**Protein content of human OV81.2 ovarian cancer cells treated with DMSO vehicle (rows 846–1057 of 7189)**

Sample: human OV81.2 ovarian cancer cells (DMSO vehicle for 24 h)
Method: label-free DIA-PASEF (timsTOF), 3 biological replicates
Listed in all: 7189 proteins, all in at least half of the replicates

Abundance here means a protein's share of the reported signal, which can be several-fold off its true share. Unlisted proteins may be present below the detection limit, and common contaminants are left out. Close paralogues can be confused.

symbol,name,share (%)
SNTB1,Beta-1-syntrophin,0.024
CAPZA2,F-actin-capping protein subunit alpha-2,0.024
TSR1,Pre-rRNA-processing protein TSR1 homolog,0.024
DPYSL2,Dihydropyrimidinase-related protein 2,0.024
DHCR7,7-dehydrocholesterol reductase,0.024
NIN,Ninein,0.024
WDR12,Ribosome biogenesis protein WDR12,0.024
LTA4H,Leukotriene A-4 hydrolase,0.024
VPS45,Vacuolar protein sorting-associated protein 45,0.024
PDAP1,28 kDa heat- and acid-stable phosphoprotein,0.023
USP9X,Ubiquitin carboxyl-terminal hydrolase 9X,0.023
STT3B,Dolichyl-diphosphooligosaccharide--protein glycosyltransferase subunit STT3B,0.023
RAB10,Ras-related protein Rab-10,0.023
HMGB3,High mobility group protein B3,0.023
TMSB4X,Thymosin beta-4,0.023
NEDD8,Ubiquitin-like protein NEDD8,0.023
HMOX2,Heme oxygenase 2,0.023
MRPL45,Large ribosomal subunit protein mL45,0.023
PDCD11,Protein RRP5 homolog,0.023
PRPF4,U4/U6 small nuclear ribonucleoprotein Prp4,0.023
CAB39L,Calcium-binding protein 39-like,0.023
ABCD3,ATP-binding cassette sub-family D member 3,0.023
HSD17B4,Peroxisomal multifunctional enzyme type 2,0.023
ACSL3,Fatty acid CoA ligase Acsl3,0.023
COX6C,Cytochrome c oxidase subunit 6C,0.023
RING1,E3 ubiquitin-protein ligase RING1,0.023
PTPA,Serine/threonine-protein phosphatase 2A activator,0.023
ACOT7,Cytosolic acyl coenzyme A thioester hydrolase,0.023
ARPC3,Actin-related protein 2/3 complex subunit 3,0.023
TTLL12,Tubulin--tyrosine ligase-like protein 12,0.023
HAGH,"Hydroxyacylglutathione hydrolase, mitochondrial",0.023
PFAS,Phosphoribosylformylglycinamidine synthase,0.023
MTX2,Metaxin-2,0.023
MYO1C,Unconventional myosin-Ic,0.023
ME2,"NAD-dependent malic enzyme, mitochondrial",0.023
FAM50A,Protein FAM50A,0.023
SLC25A10,Mitochondrial dicarboxylate carrier,0.023
MRPS28,Small ribosomal subunit protein bS1m,0.023
COPS3,COP9 signalosome complex subunit 3,0.023
PRKAR1A,cAMP-dependent protein kinase type I-alpha regulatory subunit,0.023
LRRC47,Leucine-rich repeat-containing protein 47,0.023
NOB1,RNA-binding protein NOB1,0.022
UQCRH,"Cytochrome b-c1 complex subunit 6, mitochondrial",0.022
NIPSNAP1,Protein NipSnap homolog 1,0.022
CCNK,Cyclin-K,0.022
PCNX4,Pecanex-like protein 4,0.022
WDR43,WD repeat-containing protein 43,0.022
SPTLC1,Serine palmitoyltransferase 1,0.022
MYL12A,Myosin regulatory light chain 12A,0.022
TRA2A,Transformer-2 protein homolog alpha,0.022
XPNPEP1,Xaa-Pro aminopeptidase 1,0.022
ACO1,Cytoplasmic aconitate hydratase,0.022
FABP5,Fatty acid-binding protein 5,0.022
STK17A,Serine/threonine-protein kinase 17A,0.022
HP1BP3,Heterochromatin protein 1-binding protein 3,0.022
ARPC4,Actin-related protein 2/3 complex subunit 4,0.022
AP2A1,AP-2 complex subunit alpha-1,0.022
SLC1A5,Neutral amino acid transporter B(0),0.022
TEP1,Telomerase protein component 1,0.022
RBM25,RNA-binding protein 25,0.022
NANS,N-acetylneuraminate-9-phosphate synthase,0.022
PUF60,Poly(U)-binding-splicing factor PUF60,0.022
NUP93,Nuclear pore complex protein Nup93,0.022
FXR1,RNA-binding protein FXR1,0.022
DAD1,Dolichyl-diphosphooligosaccharide--protein glycosyltransferase subunit DAD1,0.022
ATXN10,Ataxin-10,0.022
RHOA,Transforming protein RhoA,0.022
MRPL16,Large ribosomal subunit protein uL16m,0.022
TIPRL,TIP41-like protein,0.022
DDX6,Probable ATP-dependent RNA helicase DDX6,0.022
PMPCB,Mitochondrial-processing peptidase subunit beta,0.022
FUBP3,Far upstream element-binding protein 3,0.022
CFL2,Cofilin-2,0.022
LONP1,"Lon protease homolog, mitochondrial",0.022
PIR,Pirin,0.022
LASP1,LIM and SH3 domain protein 1,0.022
NCKAP1,Nck-associated protein 1,0.022
AP3D1,AP-3 complex subunit delta-1,0.022
VRK1,Serine/threonine-protein kinase VRK1,0.022
CTSD,Cathepsin D,0.022
BPNT1,"3'(2'),5'-bisphosphate nucleotidase 1",0.022
DNMT1,DNA (cytosine-5)-methyltransferase 1,0.022
MT-CO2,Cytochrome c oxidase subunit 2,0.021
ACIN1,Apoptotic chromatin condensation inducer in the nucleus,0.021
CRTAP,Cartilage-associated protein,0.021
NEFH,Neurofilament heavy polypeptide,0.021
PRPS2,Ribose-phosphate pyrophosphokinase 2,0.021
LUC7L,Putative RNA-binding protein Luc7-like 1,0.021
TRIM25,E3 ubiquitin/ISG15 ligase TRIM25,0.021
MAZ,Myc-associated zinc finger protein,0.021
SERPINB6,Serpin B6,0.021
ECI1,"Enoyl-CoA delta isomerase 1, mitochondrial",0.021
SMARCC2,SWI/SNF complex subunit SMARCC2,0.021
DNM2,Dynamin-2,0.021
PYGB,"Glycogen phosphorylase, brain form",0.021
RAB4A,Ras-related protein Rab-4A,0.021
MAT2B,Methionine adenosyltransferase 2 subunit beta,0.021
RBM12,RNA-binding protein 12,0.021
UBE2M,NEDD8-conjugating enzyme Ubc12,0.021
EPHX1,Epoxide hydrolase 1,0.021
PPP1R12A,Protein phosphatase 1 regulatory subunit 12A,0.021
TOMM22,Mitochondrial import receptor subunit TOM22 homolog,0.021
NUMA1,Nuclear mitotic apparatus protein 1,0.021
ACTR1A,Alpha-centractin,0.021
NUDT5,ADP-sugar pyrophosphatase,0.021
RFC4,Replication factor C subunit 4,0.021
HAT1,Histone acetyltransferase type B catalytic subunit,0.021
DTYMK,Thymidylate kinase,0.021
MLEC,Malectin,0.021
CTSC,Dipeptidyl peptidase 1,0.021
RPL36,Large ribosomal subunit protein eL36,0.021
AK3,"GTP:AMP phosphotransferase AK3, mitochondrial",0.021
AP1M1,AP-1 complex subunit mu-1,0.021
XRN2,5'-3' exoribonuclease 2,0.021
ARF4,ADP-ribosylation factor 4,0.021
SLC25A13,"Electrogenic aspartate/glutamate antiporter SLC25A13, mitochondrial",0.021
SEPTIN2,Septin-2,0.021
ISYNA1,Inositol-3-phosphate synthase 1,0.021
COX7B,"Cytochrome c oxidase subunit 7B, mitochondrial",0.021
CIAO1,Probable cytosolic iron-sulfur protein assembly protein CIAO1,0.021
DAZAP1,DAZ-associated protein 1,0.021
ARPC2,Actin-related protein 2/3 complex subunit 2,0.021
SRSF2,Serine/arginine-rich splicing factor 2,0.021
CUTA,Protein CutA,0.021
CFAP45,Cilia- and flagella-associated protein 45,0.021
SCD,Stearoyl-CoA desaturase,0.021
SAP18,Histone deacetylase complex subunit SAP18,0.02
DNAH2,Dynein axonemal heavy chain 2,0.02
GRPEL1,"GrpE protein homolog 1, mitochondrial",0.02
FEN1,Flap endonuclease 1,0.02
DPP3,Dipeptidyl peptidase 3,0.02
DHCR24,Delta(24)-sterol reductase,0.02
SMU1,WD40 repeat-containing protein SMU1,0.02
SBDS,Ribosome maturation protein SBDS,0.02
PPME1,Protein phosphatase methylesterase 1,0.02
PRRC2C,Protein PRRC2C,0.02
NIT2,Omega-amidase NIT2,0.02
COPS4,COP9 signalosome complex subunit 4,0.02
SRRM2,Serine/arginine repetitive matrix protein 2,0.02
HDAC2,Histone deacetylase 2,0.02
BAG6,Large proline-rich protein BAG6,0.02
SHTN1,Shootin-1,0.02
PDHX,"Pyruvate dehydrogenase protein X component, mitochondrial",0.02
GNB1,Guanine nucleotide-binding protein G(I)/G(S)/G(T) subunit beta-1,0.02
SZT2,KICSTOR complex protein SZT2,0.02
SNRPA1,U2 small nuclear ribonucleoprotein A',0.02
COX20,"Cytochrome c oxidase assembly protein COX20, mitochondrial",0.02
FAM162A,Protein FAM162A,0.02
GMPR2,GMP reductase 2,0.02
GATD3,"Glutamine amidotransferase-like class 1 domain-containing protein 3, mitochondrial",0.02
APOBEC3B,DNA dC->dU-editing enzyme APOBEC-3B,0.02
AK1,Adenylate kinase isoenzyme 1,0.02
ASPH,Aspartyl/asparaginyl beta-hydroxylase,0.02
DDX24,ATP-dependent RNA helicase DDX24,0.02
NOC4L,Nucleolar complex protein 4 homolog,0.02
RBM14,RNA-binding protein 14,0.02
SDHA,"Succinate dehydrogenase [ubiquinone] flavoprotein subunit, mitochondrial",0.02
NOL11,Nucleolar protein 11,0.02
CUL4B,Cullin-4B,0.02
NCAPD2,Condensin complex subunit 1,0.02
SAFB2,Scaffold attachment factor B2,0.02
PAK2,Serine/threonine-protein kinase PAK 2,0.02
ACTR3,Actin-related protein 3,0.02
IMMT,MICOS complex subunit MIC60,0.02
MRPL37,Large ribosomal subunit protein mL37,0.02
ITGAV,Integrin alpha-V,0.02
APOBEC3C,DNA dC->dU-editing enzyme APOBEC-3C,0.02
CAND1,Cullin-associated NEDD8-dissociated protein 1,0.02
TIAL1,Nucleolysin TIAR,0.02
APPL1,DCC-interacting protein 13-alpha,0.02
GCLC,Glutamate--cysteine ligase catalytic subunit,0.02
UBQLN1,Ubiquilin-1,0.019
TRIP6,Thyroid receptor-interacting protein 6,0.019
FBXO2,F-box only protein 2,0.019
ABCB1,ATP-dependent translocase ABCB1,0.019
SMC1A,Structural maintenance of chromosomes protein 1A,0.019
TOMM20,Mitochondrial import receptor subunit TOM20 homolog,0.019
PSMG4,Proteasome assembly chaperone 4,0.019
YARS2,"Tyrosine--tRNA ligase, mitochondrial",0.019
SAMM50,Sorting and assembly machinery component 50 homolog,0.019
SAR1B,Small COPII coat GTPase SAR1B,0.019
MTPN,Myotrophin,0.019
RPL26L1,Ribosomal protein uL24-like,0.019
DDX47,Probable ATP-dependent RNA helicase DDX47,0.019
PSMG3,Proteasome assembly chaperone 3,0.019
CLPP,"ATP-dependent Clp protease proteolytic subunit, mitochondrial",0.019
IGF2BP1,Insulin-like growth factor 2 mRNA-binding protein 1,0.019
ATP5PB,"ATP synthase peripheral stalk subunit b, mitochondrial",0.019
CSTF3,Cleavage stimulation factor subunit 3,0.019
RPL36AL,Ribosomal protein eL42-like,0.019
PRDX4,Peroxiredoxin-4,0.019
SH3BGRL3,SH3 domain-binding glutamic acid-rich-like protein 3,0.019
ACTL6A,Actin-like protein 6A,0.019
PSMC6,26S proteasome regulatory subunit 10B,0.019
ETFB,Electron transfer flavoprotein subunit beta,0.019
UBA2,SUMO-activating enzyme subunit 2,0.019
CHD4,Chromodomain-helicase-DNA-binding protein 4,0.019
NUDCD1,NudC domain-containing protein 1,0.019
DHX30,ATP-dependent RNA helicase DHX30,0.019
SQOR,"Sulfide:quinone oxidoreductase, mitochondrial",0.019
TOP1,DNA topoisomerase 1,0.019
BAX,Apoptosis regulator BAX,0.019
ITPA,Inosine triphosphate pyrophosphatase,0.019
MRPL12,Large ribosomal subunit protein bL12m,0.019
EIF2AK2,"Interferon-induced, double-stranded RNA-activated protein kinase",0.019
TOMM5,Mitochondrial import receptor subunit TOM5 homolog,0.019
DNAJC2,DnaJ homolog subfamily C member 2,0.019
RPA2,Replication protein A 32 kDa subunit,0.019
SUB1,Activated RNA polymerase II transcriptional coactivator p15,0.019
EXOSC9,Exosome complex component RRP45,0.019
COX6B1,Cytochrome c oxidase subunit 6B1,0.019
ERP44,Endoplasmic reticulum resident protein 44,0.019